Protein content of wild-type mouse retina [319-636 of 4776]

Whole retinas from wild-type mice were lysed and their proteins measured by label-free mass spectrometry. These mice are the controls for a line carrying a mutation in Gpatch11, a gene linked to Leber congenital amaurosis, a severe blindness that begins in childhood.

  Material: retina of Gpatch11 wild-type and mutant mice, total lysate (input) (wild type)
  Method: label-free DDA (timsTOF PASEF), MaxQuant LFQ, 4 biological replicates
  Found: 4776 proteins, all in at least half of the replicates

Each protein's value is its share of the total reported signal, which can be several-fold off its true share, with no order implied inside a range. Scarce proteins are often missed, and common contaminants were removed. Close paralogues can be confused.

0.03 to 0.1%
Abat (4-aminobutyrate aminotransferase, mitochondrial) [P61922]; Acot7 (Cytosolic acyl coenzyme A thioester hydrolase) [Q91V12]; Actn4 (Actinin alpha 4) [A0A1L1SV25]; Add1 (Alpha-adducin) [Q9QYC0]; Adh5 (Alcohol dehydrogenase class-3) [P28474]; Agpat3 (1-acyl-sn-glycerol-3-phosphate acyltransferase gamma) [Q9D517]; Ap2a2 (AP-2 complex subunit alpha-2) [P17427]; Apex1 (DNA repair nuclease/redox regulator APEX1) [P28352]; Arhgdia (Rho GDP-dissociation inhibitor 1) [Q99PT1]; Atp2b1 (Plasma membrane calcium-transporting ATPase 1) [G5E829]; Atp5f1e (ATP synthase F(1) complex subunit epsilon, mitochondrial) [P56382]; Atp5me (ATP synthase F(0) complex subunit e, mitochondrial) [Q06185]; Atp5mj (ATP synthase F(0) complex subunit j, mitochondrial) [P56379]; Atp5mk (ATP synthase F(0) complex subunit k, mitochondrial) [Q78IK2]; Atp5pb (ATP synthase peripheral stalk subunit b, mitochondrial) [Q9CQQ7]; Atp6v0a1 (V-type proton ATPase 116 kDa subunit a 1) [Q9Z1G4]; Atp6v1d (V-type proton ATPase subunit D) [P57746]; Atp6v1g1 (V-type proton ATPase subunit G 1) [Q9CR51].
Atp6v1g2 (V-type proton ATPase subunit G 2) [Q9WTT4]; C2cd2l (Phospholipid transfer protein C2CD2L) [Q80X80]; Cadm2 (Cell adhesion molecule 2) [Q8BLQ9]; Cadps (Calcium-dependent secretion activator 1) [Q80TJ1]; Camk2b (Calcium/calmodulin-dependent protein kinase type II subunit beta) [P28652]; Cand1 (Cullin-associated NEDD8-dissociated protein 1) [Q6ZQ38]; Capza1 (F-actin-capping protein subunit alpha-1) [P47753]; Cct3 (T-complex protein 1 subunit gamma) [P80318]; Cct4 (T-complex protein 1 subunit delta) [P80315]; Cct5 (T-complex protein 1 subunit epsilon) [P80316]; Cct6a (T-complex protein 1 subunit zeta) [P80317]; Cct7 (T-complex protein 1 subunit eta) [P80313]; Cds2 (Phosphatidate cytidylyltransferase 2) [Q99L43]; Cisd1 (CDGSH iron-sulfur domain-containing protein 1) [Q91WS0]; Cplx4 (Complexin-4) [Q80WM3]; Ctbp2 (C-terminal-binding protein 2) [Q91YZ2]; Dazap1 (DAZ-associated protein 1) [Q9JII5]; Dctn2 (Dynactin subunit 2) [Q99KJ8].
Ddah1 (N(G),N(G)-dimethylarginine dimethylaminohydrolase 1) [Q9CWS0]; Ddt (D-dopachrome decarboxylase) [O35215]; Ddx50 (ATP-dependent RNA helicase DDX50) [Q99MJ9]; Dek (Protein DEK) [Q7TNV0]; Dlat (Dihydrolipoyllysine-residue acetyltransferase component of pyruvate dehydrogenase complex, mitochondrial) [Q8BMF4]; Dld (Dihydrolipoyl dehydrogenase, mitochondrial) [O08749]; Dnpep (Aspartyl aminopeptidase) [Q9Z2W0]; Dynlrb1 (Dynein light chain roadblock-type 1) [P62627]; Eef1a2 (Elongation factor 1-alpha 2) [P62631]; Eef1g (Elongation factor 1-gamma) [Q9D8N0]; Eef2 (Elongation factor 2) [P58252]; Eif4a3 (Eukaryotic initiation factor 4A-III) [Q91VC3]; Fabp7 (Fatty acid-binding protein, brain) [P51880]; Fh (Fumarate hydratase, mitochondrial) [P97807]; Ganab (Neutral alpha-glucosidase AB) [Q8BHN3]; Gatd3 (Glutamine amidotransferase-like class 1 domain-containing protein 3, mitochondrial) [Q9D172]; Gdi2 (Rab GDP dissociation inhibitor beta) [Q61598]; Gnb2 (Guanine nucleotide-binding protein G(I)/G(S)/G(T) subunit beta-2) [P62880].
Gpx4 (Phospholipid hydroperoxide glutathione peroxidase GPX4) [O70325]; Guk1 (Guanylate kinase) [E9Q7K1]; H2ax (Histone H2AX) [P27661]; Hacd3 (Very-long-chain (3R)-3-hydroxyacyl-CoA dehydratase 3) [Q8K2C9]; Herc3 (Hect domain and RLD 3) [Q8CFQ0]; Hnrnph2 (Heterogeneous nuclear ribonucleoprotein H2) [P70333]; Hsd17b4 (Peroxisomal multifunctional enzyme type 2) [P51660]; Hspa4 (Heat shock 70 kDa protein 4) [Q61316]; Hspa9 (Stress-70 protein, mitochondrial) [P38647]; Idh1 (Isocitrate dehydrogenase [NADP] cytoplasmic) [O88844]; Idh3b (Isocitrate dehydrogenase) [Q91VA7]; Ilf3 (Interleukin enhancer-binding factor 3) [Q9Z1X4]; Impa1 (Inositol monophosphatase 1) [O55023]; Kars1 (Lysine--tRNA ligase) [Q99MN1]; Khsrp (Far upstream element-binding protein 2) [Q3U0V1]; Kiaa0513 (Uncharacterized protein KIAA0513) [Q8R0A7]; Kif3b (Kinesin-like protein KIF3B) [Q61771]; Lgalsl (Galectin-related protein) [Q8VED9].
Magoh/Magohb (Protein mago nashi homolog) [P61327]; Map2 (Microtubule-associated protein 2) [P20357]; Mapt (Microtubule-associated protein tau) [P10637]; Marcks (Myristoylated alanine-rich C-kinase substrate) [P26645]; Mtco1 (Cytochrome c oxidase subunit 1) [P00397]; Myef2 (Myelin expression factor 2) [Q8C854]; Naca (Nascent polypeptide-associated complex subunit alpha, muscle-specific form) [P70670]; Napb (Beta-soluble NSF attachment protein) [P28663]; Ncbp2 (Nuclear cap-binding protein subunit 2) [Q9CQ49]; Ndrg2 (Protein NDRG2) [A0A2I3BPW0]; Ndufa13 (NADH dehydrogenase [ubiquinone] 1 alpha subcomplex subunit 13) [Q9ERS2]; Ndufa2 (NADH dehydrogenase [ubiquinone] 1 alpha subcomplex subunit 2) [Q9CQ75]; Ndufs1 (NADH-ubiquinone oxidoreductase 75 kDa subunit, mitochondrial) [Q91VD9]; Ndufs3 (NADH dehydrogenase [ubiquinone] iron-sulfur protein 3, mitochondrial) [Q9DCT2]; Ndufv2 (NADH dehydrogenase [ubiquinone] flavoprotein 2, mitochondrial) [Q9D6J6]; Nfib (Nuclear factor 1 B-type) [P97863]; Nme1 (Nucleoside diphosphate kinase A) [P15532]; Npepps (Puromycin-sensitive aminopeptidase) [Q11011].
Npm1 (Nucleophosmin) [Q61937]; Opn1sw (Short-wave-sensitive opsin 1) [P51491]; Otub2 (Ubiquitin thioesterase OTUB2) [Q9CQX0]; Oxct1 (Succinyl-CoA:3-ketoacid coenzyme A transferase 1, mitochondrial) [Q9D0K2]; P4hb (Protein disulfide-isomerase) [P09103]; Pabpc1 (Polyadenylate-binding protein 1) [P29341]; Pacsin1 (Protein kinase C and casein kinase substrate in neurons protein 1) [Q61644]; Pcbp1 (Poly(rC)-binding protein 1) [P60335]; Pcp4 (Calmodulin regulator protein PCP4) [P63054]; Pde6b (Rod cGMP-specific 3',5'-cyclic phosphodiesterase subunit beta) [P23440]; Pdha1 (Pyruvate dehydrogenase E1 component subunit alpha, somatic form, mitochondrial) [P35486]; Pdhb (Pyruvate dehydrogenase E1 component subunit beta, mitochondrial) [Q9D051]; Pdia6 (Protein disulfide-isomerase A6) [Q922R8]; Pdxp (Chronophin) [P60487]; Pgm1 (Phosphoglucomutase-1) [Q9D0F9]; Phb1 (Prohibitin 1) [P67778]; Phb2 (Prohibitin-2) [O35129]; Ppa1 (Inorganic pyrophosphatase) [Q9D819].
Ppib (Peptidyl-prolyl cis-trans isomerase B) [P24369]; Ppp2cb (Serine/threonine-protein phosphatase 2A catalytic subunit beta isoform) [P62715]; Ppp2r1a (Serine/threonine-protein phosphatase 2A 65 kDa regulatory subunit A alpha isoform) [Q76MZ3]; Ppp3ca (Protein phosphatase 3 catalytic subunit alpha) [P63328]; Prdx3 (Thioredoxin-dependent peroxide reductase, mitochondrial) [P20108]; Prep (Prolyl endopeptidase) [Q9QUR6]; Psma4 (Proteasome subunit alpha type-4) [Q9R1P0]; Psma5 (Proteasome subunit alpha type-5) [Q9Z2U1]; Psma6 (Proteasome subunit alpha type-6) [Q9QUM9]; Psma7 (Proteasome subunit alpha type-7) [Q9Z2U0]; Psmb3 (Proteasome subunit beta type-3) [Q9R1P1]; Pspc1 (Paraspeckle component 1) [Q8R326]; Ptbp2 (Polypyrimidine tract-binding protein 2) [Q91Z31]; Pura (Transcriptional activator protein Pur-alpha) [P42669]; Purb (Transcriptional regulator protein Pur-beta) [O35295]; Pygb (Glycogen phosphorylase, brain form) [Q8CI94]; Pygm (Glycogen phosphorylase, muscle form) [Q9WUB3]; Qdpr (Dihydropteridine reductase) [Q8BVI4].
Rab11b/Rab11a (Ras-related protein Rab-11B) [P46638]; Rab2a (Ras-related protein Rab-2A) [P53994]; Rab7a (Ras-related protein Rab-7a) [P51150]; Rack1 (Small ribosomal subunit protein RACK1) [P68040]; Raly (RNA-binding protein Raly) [Q64012]; Rbm3 (RNA-binding protein 3) [O89086]; Rbm39 (RNA-binding protein 39) [Q8VH51]; Rpl12 (Large ribosomal subunit protein uL11) [P35979]; Rpl13 (Large ribosomal subunit protein eL13) [P47963]; Rpl14 (Large ribosomal subunit protein eL14) [Q9CR57]; Rpl19 (Large ribosomal subunit protein eL19) [P84099]; Rpl22 (Large ribosomal subunit protein eL22) [P67984]; Rpl23 (Large ribosomal subunit protein uL14) [P62830]; Rpl23a (Large ribosomal subunit protein uL23) [P62751]; Rpl27a (Large ribosomal subunit protein uL15) [P14115]; Rpl31 (Large ribosomal subunit protein eL31) [P62900]; Rpl35 (Large ribosomal subunit protein uL29) [Q6ZWV7]; Rpl4 (Large ribosomal subunit protein uL4) [Q9D8E6].
Rpl6 (Large ribosomal subunit protein eL6) [P47911]; Rps10 [A0A3B2W864]; Rps13 (Small ribosomal subunit protein uS15) [P62301]; Rps14 (Small ribosomal subunit protein uS11) [P62264]; Rps18 (Small ribosomal subunit protein uS13) [P62270]; Rps19 (Small ribosomal subunit protein eS19) [Q9CZX8]; Rps23 (Small ribosomal subunit protein uS12) [P62267]; Rps25 (Small ribosomal subunit protein eS25) [P62852]; Rps27 (Small ribosomal subunit protein eS27) [Q6ZWU9]; Rps3a (Small ribosomal subunit protein eS1) [P97351]; Rps6 (Small ribosomal subunit protein eS6) [P62754]; Rps8 (Small ribosomal subunit protein eS8) [P62242]; Rps9 (Small ribosomal subunit protein uS4) [Q6ZWN5]; Rtn3 (Reticulon-3) [Q9ES97]; Sarnp (SAP domain-containing ribonucleoprotein) [Q9D1J3]; Scamp1 (Secretory carrier-associated membrane protein 1) [Q8K021]; Scamp5 (Secretory carrier-associated membrane protein 5) [Q9JKD3]; Scrn1 (Secernin-1) [Q9CZC8].
Slc25a11 (Mitochondrial 2-oxoglutarate/malate carrier protein) [Q9CR62]; Slc25a22 (Mitochondrial glutamate carrier 1) [Q9D6M3]; Slc32a1 (Vesicular inhibitory amino acid transporter) [O35633]; Slc38a3 (Sodium-coupled neutral amino acid transporter 3) [Q9DCP2]; Slc6a11 (Sodium- and chloride-dependent GABA transporter 3) [P31650]; Snap91 (Clathrin coat assembly protein AP180) [Q61548]; Snrnp70 (U1 small nuclear ribonucleoprotein 70 kDa) [Q62376]; Snrpa (U1 small nuclear ribonucleoprotein A) [Q62189]; Snrpb/Snrpn (Small nuclear ribonucleoprotein-associated protein B) [P27048]; Snrpd1 (Small nuclear ribonucleoprotein Sm D1) [P62315]; Snrpd2 (Small nuclear ribonucleoprotein Sm D2) [P62317]; Snu13 (NHP2-like protein 1) [Q9D0T1]; Sptan1 (Spectrin alpha chain, non-erythrocytic 1) [B9EKJ1]; Sptbn1 (Spectrin beta chain, non-erythrocytic 1) [Q62261]; Srsf7 (Serine/arginine-rich splicing factor 7) [Q8BL97]; Ssb (Lupus La protein homolog) [P32067]; St13 (Hsc70-interacting protein) [Q99L47]; Stip1 (Stress-induced-phosphoprotein 1) [Q60864].
Stmn1 (Stathmin) [P54227]; Sv2a (Synaptic vesicle glycoprotein 2A) [Q9JIS5]; Sv2b (Synaptic vesicle glycoprotein 2B) [Q8BG39]; Syn1 (Synapsin-1) [O88935]; Syngr1 (Synaptogyrin-1) [O55100]; Synpr (Synaptoporin) [Q8BGN8]; Tbc1d9b (TBC1 domain family member 9B) [Q5SVR0]; Tcea1 (Transcription elongation factor A protein 1) [P10711]; Tceal5 (Transcription elongation factor A protein-like 5) [Q8CCT4]; Thy1 (Thy-1 membrane glycoprotein) [P01831]; Tmpo (Lamina-associated polypeptide 2, isoforms beta/delta/epsilon/gamma) [Q61029]; Trim28 (Transcription intermediary factor 1-beta) [Q62318]; Tsn (Translin) [Q62348]; Tuba4a (Tubulin alpha-4A chain) [P68368]; Tubb6 (Tubulin beta-6 chain) [Q922F4]; Tufm (Elongation factor Tu, mitochondrial) [Q8BFR5]; U2af1 (Splicing factor U2AF 35 kDa subunit) [Q9D883]; Ube2l3 (Ubiquitin-conjugating enzyme E2 L3) [P68037].
Unc119 (Protein unc-119 homolog A) [Q9Z2R6]; Vapa (Vesicle-associated membrane protein-associated protein A) [Q9WV55]; Vat1l (Synaptic vesicle membrane protein VAT-1 homolog-like) [Q80TB8].

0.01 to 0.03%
Actr1b (Beta-centractin) [Q8R5C5]; Acyp1 (Acylphosphatase-1) [P56376]; Ak1 (Adenylate kinase isoenzyme 1) [Q9R0Y5]; Akr1a1 (Aldo-keto reductase family 1 member A1) [Q9JII6]; Akr1b1 (Aldo-keto reductase family 1 member B1) [P45376]; Amph (Amphiphysin) [A0A668KM31]; Anp32b (Acidic leucine-rich nuclear phosphoprotein 32 family member B) [Q9EST5]; Ap2a1 (AP-2 complex subunit alpha-1) [P17426]; Ap2b1 (AP-2 complex subunit beta) [Q9DBG3]; Ap2m1 (AP-2 complex subunit mu) [P84091]; Ap2s1 (AP-2 complex subunit sigma) [P62743]; Api5 (Apoptosis inhibitor 5) [O35841]; Arl8a (ADP-ribosylation factor-like protein 8A) [Q8VEH3]; Atp2a2 (Sarcoplasmic/endoplasmic reticulum calcium ATPase 2) [O55143]; Bdh1 (D-beta-hydroxybutyrate dehydrogenase, mitochondrial) [Q80XN0]; Cap1 (Adenylyl cyclase-associated protein 1) [P40124]; Capza2 (F-actin-capping protein subunit alpha-2) [P47754]; Capzb (F-actin-capping protein subunit beta) [P47757]; Cbr1 (Carbonyl reductase [NADPH] 1) [P48758]; Ccar2 (Cell cycle and apoptosis regulator protein 2) [Q8VDP4]; Cdipt (CDP-diacylglycerol--inositol 3-phosphatidyltransferase) [Q8VDP6]; Chtop (Chromatin target of PRMT1 protein) [Q9CY57]; Ckap4 (Cytoskeleton-associated protein 4) [Q8BMK4]; Clip1 (CAP-Gly domain-containing linker protein 1) [Q922J3]; Cmpk1 (UMP-CMP kinase) [Q9DBP5]; Cnrip1 (CB1 cannabinoid receptor-interacting protein 1) [Q5M8N0]; Cox5b (Cytochrome c oxidase subunit 5B, mitochondrial) [P19536]; Cox6b1 (Cytochrome c oxidase subunit 6B1) [P56391]; Ddx1 (ATP-dependent RNA helicase DDX1) [Q91VR5]; Ddx3x/D1Pas1 (ATP-dependent RNA helicase DDX3X) [Q62167].
Dis3 (Exosome complex exonuclease RRP44) [Q9CSH3]; Dnm3 (Dynamin-3) [Q8BZ98]; Dpysl5 (Dihydropyrimidinase-related protein 5) [Q9EQF6]; Eif4a2 (Eukaryotic initiation factor 4A-II) [P10630]; Eif4h (Eukaryotic translation initiation factor 4H) [Q9WUK2]; Fau (Ubiquitin-like FUBI-ribosomal protein eS30 fusion protein) [P62862]; Fkbp4 (Peptidyl-prolyl cis-trans isomerase FKBP4) [P30416]; Fscn1 (Fascin) [Q61553]; Fubp1 (Far upstream element-binding protein 1) [Q91WJ8]; Glud1 (Glutamate dehydrogenase 1, mitochondrial) [P26443]; Gnai2 (Guanine nucleotide-binding protein G(i) subunit alpha-2) [P08752]; Gnaq (Guanine nucleotide-binding protein G(q) subunit alpha) [P21279]; Gpm6b (Neuronal membrane glycoprotein M6-b) [P35803]; Grk1 (Rhodopsin kinase GRK1) [Q9WVL4]; Gstm1 (Glutathione S-transferase Mu 1) [P10649]; Hnrnph3 (Heterogeneous nuclear ribonucleoprotein H3) [D3Z3N4]; Hnrnpll (Heterogeneous nuclear ribonucleoprotein L-like) [Q921F4]; Hook1 (Protein Hook homolog 1) [Q8BIL5]; Hsd17b12 (Very-long-chain 3-oxoacyl-CoA reductase) [O70503]; Iqsec1 (IQ motif and SEC7 domain-containing protein 1) [Q8R0S2]; Itpa (Inosine triphosphate pyrophosphatase) [Q9D892]; Khdrbs1 (KH domain-containing, RNA-binding, signal transduction-associated protein 1) [Q60749]; Khdrbs3 (KH domain-containing, RNA-binding, signal transduction-associated protein 3) [Q9R226]; Kpnb1 (Importin subunit beta-1) [P70168]; Lbhd1 (LBH domain containing 1) [A0A087WPA0]; Lin7a (Protein lin-7 homolog A) [Q8JZS0]; Luc7l2 (Putative RNA-binding protein Luc7-like 2) [Q7TNC4]; Map6 (Microtubule-associated protein 6) [Q7TSJ2]; Me1 (NADP-dependent malic enzyme) [P06801]; Mpp2 (MAGUK p55 subfamily member 2) [Q9WV34].
Msi1 (RNA-binding protein Musashi homolog 1) [Q61474]; Nap1l4 (Nucleosome assembly protein 1-like 4) [Q78ZA7]; Napa (Alpha-soluble NSF attachment protein) [Q9DB05]; Ndrg1 (Protein NDRG1) [Q62433]; Ndufa8 (NADH dehydrogenase [ubiquinone] 1 alpha subcomplex subunit 8) [Q9DCJ5]; Ndufb4 (NADH dehydrogenase [ubiquinone] 1 beta subcomplex subunit 4) [Q9CQC7]; Negr1 (Neuronal growth regulator 1) [Q80Z24]; Nptn (Neuroplastin) [P97300]; Nudt21 (Cleavage and polyadenylation specificity factor subunit 5) [Q9CQF3]; Pa2g4 (Proliferation-associated protein 2G4) [P50580]; Pdxk (Pyridoxal kinase) [Q8K183]; Pgrmc1 (Membrane-associated progesterone receptor component 1) [O55022]; Phpt1 (14 kDa phosphohistidine phosphatase) [Q9DAK9]; Prkcsh (Glucosidase 2 subunit beta) [O08795]; Prpf19 (Pre-mRNA-processing factor 19) [Q99KP6]; Psma3 (Proteasome subunit alpha type-3) [O70435]; Psmb4 (Proteasome subunit beta type-4) [P99026]; Ptbp1 (Polypyrimidine tract-binding protein 1) [P17225]; Rab14 (Ras-related protein Rab-14) [Q91V41]; Rap1a (Ras-related protein Rap-1A) [P62835]; Rbbp4 (Histone-binding protein RBBP4) [Q60972]; Rbbp7 (Histone-binding protein RBBP7) [Q60973]; Rbp1 (Retinol-binding protein 1) [Q00915]; Rbp3 (Retinol-binding protein 3) [P49194]; Rhoa (Transforming protein RhoA) [Q9QUI0]; Rpl10a (Large ribosomal subunit protein uL1) [P53026]; Rpl13a (Large ribosomal subunit protein uL13) [P19253]; Rpl21 (Large ribosomal subunit protein eL21) [O09167]; Rpl27 (Large ribosomal subunit protein eL27) [P61358]; Rpl29 (Large ribosomal subunit protein eL29) [P47915].
Rpl5 (Large ribosomal subunit protein uL18) [P47962]; Rps15a (Small ribosomal subunit protein uS8) [P62245]; Rps2 (Small ribosomal subunit protein uS5) [P25444]; Rps20 (Small ribosomal subunit protein uS10) [P60867]; Rps26 (Small ribosomal subunit protein eS26) [P62855]; Rps4x (Small ribosomal subunit protein eS4) [P62702]; Rtcb (RNA-splicing ligase RtcB homolog) [Q99LF4]; Sar1a (Small COPII coat GTPase SAR1A) [P36536]; Sdha (Succinate dehydrogenase [ubiquinone] flavoprotein subunit, mitochondrial) [Q8K2B3]; Sf3b3 (Splicing factor 3B subunit 3) [Q921M3]; Skp1 (S-phase kinase-associated protein 1) [Q9WTX5]; Slc25a12 (Electrogenic aspartate/glutamate antiporter SLC25A12, mitochondrial) [Q8BH59]; Slc25a13 (Electrogenic aspartate/glutamate antiporter SLC25A13, mitochondrial) [Q9QXX4]; Snrpf (Small nuclear ribonucleoprotein F) [P62307]; Snrpg (Small nuclear ribonucleoprotein G) [P62309]; Sucla2 (Succinate--CoA ligase [ADP-forming] subunit beta, mitochondrial) [Q9Z2I9]; Syncrip (Heterogeneous nuclear ribonucleoprotein Q) [Q7TMK9]; Tcp1 (T-complex protein 1 subunit alpha) [P11983]; Tmed10 (Transmembrane emp24 domain-containing protein 10) [Q9D1D4]; Tmx4 (Thioredoxin-related transmembrane protein 4) [Q8C0L0]; Ube2d3 (Ubiquitin-conjugating enzyme E2 D3) [P61079]; Uqcr10 (Cytochrome b-c1 complex subunit 9) [Q8R1I1]; Uqcrfs1 (Cytochrome b-c1 complex subunit Rieske, mitochondrial) [Q9CR68]; Vps35 (Vacuolar protein sorting-associated protein 35) [Q9EQH3]; Wbp2 (WW domain-binding protein 2) [P97765]; Ywhah (14-3-3 protein eta) [P68510]; Zdhhc17 (Palmitoyltransferase ZDHHC17) [Q80TN5].